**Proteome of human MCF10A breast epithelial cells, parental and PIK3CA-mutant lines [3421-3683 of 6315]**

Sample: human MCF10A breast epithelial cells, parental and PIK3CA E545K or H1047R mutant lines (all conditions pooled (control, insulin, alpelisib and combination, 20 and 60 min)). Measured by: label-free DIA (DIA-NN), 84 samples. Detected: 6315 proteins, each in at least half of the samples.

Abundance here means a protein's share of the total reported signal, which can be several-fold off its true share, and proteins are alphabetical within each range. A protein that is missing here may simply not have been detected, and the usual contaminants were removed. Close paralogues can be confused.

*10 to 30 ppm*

| Gene | Accession |
| --- | --- |
| ABCC4 | O15439 |
| ABCF3 | Q9NUQ8 |
| ABHD16A | O95870 |
| ACBD5 | Q5T8D3 |
| ACSS2 | Q9NR19 |
| ACTN2 | P35609 |
| AIP | O00170 |
| ALDH5A1 | P51649 |
| ALG2 | Q9H553 |
| ANKRD17 | O75179 |
| ANXA9 | O76027 |
| AP1S1 | P61966 |
| ARFGEF1 | Q9Y6D6 |
| ARID1B | Q8NFD5 |
| ARMC8 | Q8IUR7 |
| ASCC2 | Q9H1I8 |
| ATP11A | P98196 |
| ATP11C | Q8NB49 |
| ATP6V1C1 | P21283 |
| ATXN10 | Q9UBB4 |
| BCL9L | Q86UU0 |
| BRCC3 | P46736 |
| BROX | Q5VW32 |
| C12orf57 | Q99622 |
| CAMSAP3 | Q9P1Y5 |
| CASZ1 | Q86V15 |
| CBR4 | Q8N4T8 |
| CCDC137 | Q6PK04 |
| CDC16 | Q13042 |
| CDKAL1 | Q5VV42 |
| CHCHD5 | Q9BSY4 |
| CHMP3 | Q9Y3E7 |
| CHMP5 | Q9NZZ3 |
| CLCN7 | P51798 |
| CLDN1 | O95832 |
| CLN5 | O75503 |
| CNN3 | Q15417 |
| COG4 | Q9H9E3 |
| COL4A6 | Q14031 |
| COQ7 | Q99807 |
| CPA4 | Q9UI42 |
| CRELD2 | Q6UXH1 |
| CRKL | P46109 |
| CUL2 | Q13617 |
| CUX1 | Q13948 |
| CXXC1 | Q9P0U4 |
| DCTN3 | O75935 |
| DHX16 | O60231 |
| DHX8 | Q14562 |
| DIAPH2 | O60879 |
| DPY19L1 | Q2PZI1 |
| EFEMP1 | Q12805 |
| EIF2B2 | P49770 |
| ELOVL1 | Q9BW60 |
| EPB41L5 | Q9HCM4 |
| EPS15 | P42566 |
| EPS8 | Q12929 |
| ERCC3 | P19447 |
| EXOC2 | Q96KP1 |
| EXOC7 | Q9UPT5 |
| EZH2 | Q15910 |
| FAAH | O00519 |
| FAF1 | Q9UNN5 |
| FAM114A2 | Q9NRY5 |
| FAM98A | Q8NCA5 |
| FASTKD1 | Q53R41 |
| FERMT1 | Q9BQL6 |
| FGFBP1 | Q14512 |
| FGFR3 | P22607 |
| FRG1 | Q14331 |
| FXR2 | P51116 |
| GATC | O43716 |
| GATD1 | Q8NB37 |
| GCC1 | Q96CN9 |
| GDI1 | P31150 |
| GET4 | Q7L5D6 |
| GGCT | O75223 |
| GGCX | P38435 |
| GMPPB | Q9Y5P6 |
| GOLIM4 | O00461 |
| GPRC5C | Q9NQ84 |
| GPT2 | Q8TD30 |
| GPX4 | P36969 |
| GSTZ1 | O43708 |
| GTF2H4 | Q92759 |
| GTF3C3 | Q9Y5Q9 |
| GTF3C4 | Q9UKN8 |
| HIP1 | O00291 |
| HMBOX1 | Q6NT76 |
| HOMER3 | Q9NSC5 |
| HPRT1 | P00492 |
| HS2ST1 | Q7LGA3 |
| IAH1 | Q2TAA2 |
| IGBP1 | P78318 |
| INTS10 | Q9NVR2 |
| INTS12 | Q96CB8 |
| INTS8 | Q75QN2 |
| IQGAP3 | Q86VI3 |
| KAT7 | O95251 |
| KDM2A | Q9Y2K7 |
| KIAA2013 | Q8IYS2 |
| KLC2 | Q9H0B6 |
| KLK8 | O60259 |
| LMAN2L | Q9H0V9 |
| LONP2 | Q86WA8 |
| LPIN1 | Q14693 |
| LRCH1 | Q9Y2L9 |
| LRRC8E | Q6NSJ5 |
| LSM12 | Q3MHD2 |
| LYRM4 | Q9HD34 |
| MAEA | Q7L5Y9 |
| MAN1A2 | O60476 |
| MBP | P02686 |
| MCM3AP | O60318 |
| MCMBP | Q9BTE3 |
| MDN1 | Q9NU22 |
| MED12 | Q93074 |
| MED14 | O60244 |
| MEMO1 | Q9Y316 |
| METTL15 | A6NJ78 |
| MFN1 | Q8IWA4 |
| MLYCD | O95822 |
| MORF4L2 | Q15014 |
| MPG | P29372 |
| MTA1 | Q13330 |
| MTRES1 | Q9P0P8 |
| MUL1 | Q969V5 |
| MVK | Q03426 |
| NAE1 | Q13564 |
| NELFB | Q8WX92 |
| NELFCD | Q8IXH7 |
| NELFE | P18615 |
| NOMO2 | Q5JPE7 |
| NR3C1 | P04150 |
| NRDC | O43847 |
| NT5DC2 | Q9H857 |
| PARVA | Q9NVD7 |
| PAXBP1 | Q9Y5B6 |
| PBX1 | P40424 |
| PCID2 | Q5JVF3 |
| PGM3 | O95394 |
| PGP | A6NDG6 |
| PHLDB2 | Q86SQ0 |
| PIH1D1 | Q9NWS0 |
| PIP4P1 | Q86T03 |
| PLSCR1 | O15162 |
| PNO1 | Q9NRX1 |
| POLR2G | P62487 |
| POLR2I | P36954 |
| POLRMT | O00411 |
| PPCS | Q9HAB8 |
| PPID | Q08752 |
| PPP1R9B | Q96SB3 |
| PPP4R1 | Q8TF05 |
| PRKACA | P17612 |
| PRKAR1A | P10644 |
| PRKRA | O75569 |
| PSPH | P78330 |
| PTPN9 | P43378 |
| PTRH1 | Q86Y79 |
| PUM1 | Q14671 |
| QRSL1 | Q9H0R6 |
| QSOX2 | Q6ZRP7 |
| QTRT1 | Q9BXR0 |
| RAB11FIP5 | Q9BXF6 |
| RAB12 | Q6IQ22 |
| RAB27A | P51159 |
| RAB29 | O14966 |
| RAP2C | Q9Y3L5 |
| RB1 | P06400 |
| RBBP6 | Q7Z6E9 |
| RBIS | Q8N0T1 |
| RBM19 | Q9Y4C8 |
| RBPMS | Q93062 |
| REL | Q04864 |
| RFC1 | P35251 |
| RHOD | O00212 |
| RINT1 | Q6NUQ1 |
| RNF40 | O75150 |
| RPS6KA1 | Q15418 |
| RTF1 | Q92541 |
| SAP30BP | Q9UHR5 |
| SBF1 | O95248 |
| SCAF11 | Q99590 |
| SDR39U1 | Q9NRG7 |
| SELENOF | O60613 |
| SEPTIN10 | Q9P0V9 |
| SERPINB13 | Q9UIV8 |
| SERPINB2 | P05120 |
| SERPINE1 | P05121 |
| SH3BP1 | Q9Y3L3 |
| SH3KBP1 | Q96B97 |
| SH3PXD2B | A1X283 |
| SIRT3 | Q9NTG7 |
| SLC12A9 | Q9BXP2 |
| SLC25A46 | Q96AG3 |
| SLC2A5 | P22732 |
| SLC30A7 | Q8NEW0 |
| SLC35E1 | Q96K37 |
| SLC4A7 | Q9Y6M7 |
| SLC5A3 | P53794 |
| SMAD2 | Q15796 |
| SMPD2 | O60906 |
| SNX30 | Q5VWJ9 |
| SNX5 | Q9Y5X3 |
| SNX9 | Q9Y5X1 |
| SORBS2 | O94875 |
| SPATS2L | Q9NUQ6 |
| SPECC1 | Q5M775 |
| SPG21 | Q9NZD8 |
| SPOUT1 | Q5T280 |
| SSU72 | Q9NP77 |
| STK39 | Q9UEW8 |
| STX10 | O60499 |
| STX16 | O14662 |
| STXBP2 | Q15833 |
| SULT1E1 | P49888 |
| SUOX | P51687 |
| SURF1 | Q15526 |
| SYAP1 | Q96A49 |
| TBC1D4 | O60343 |
| TBCC | Q15814 |
| TCF25 | Q9BQ70 |
| TFAP2A | P05549 |
| TJAP1 | Q5JTD0 |
| TJP3 | O95049 |
| TLE3 | Q04726 |
| TMEM168 | Q9H0V1 |
| TMF1 | P82094 |
| TOP2A | P11388 |
| TPBG | Q13641 |
| TRIM4 | Q9C037 |
| TRNT1 | Q96Q11 |
| TSPAN14 | Q8NG11 |
| TTC19 | Q6DKK2 |
| TYSND1 | Q2T9J0 |
| UACA | Q9BZF9 |
| UBTD2 | Q8WUN7 |
| UFM1 | P61960 |
| ULBP2 | Q9BZM5 |
| UNC5B | Q8IZJ1 |
| UPF2 | Q9HAU5 |
| USP9X | Q93008 |
| VAMP2 | P63027 |
| VIRMA | Q69YN4 |
| VMA22 | Q96NT0 |
| VPS16 | Q9H269 |
| VPS18 | Q9P253 |
| VPS33A | Q96AX1 |
| VPS4A | Q9UN37 |
| VRK2 | Q86Y07 |
| VTI1B | Q9UEU0 |
| WASHC5 | Q12768 |
| WDR11 | Q9BZH6 |
| XPO5 | Q9HAV4 |
| YTHDF2 | Q9Y5A9 |
| YY1 | P25490 |
| ZBTB7B | O15156 |
| ZC3H15 | Q8WU90 |
| ZFP91 | Q96JP5 |
| ZMYM2 | Q9UBW7 |
| ZNF346 | Q9UL40 |
| ZNF595 | Q8IYB9 |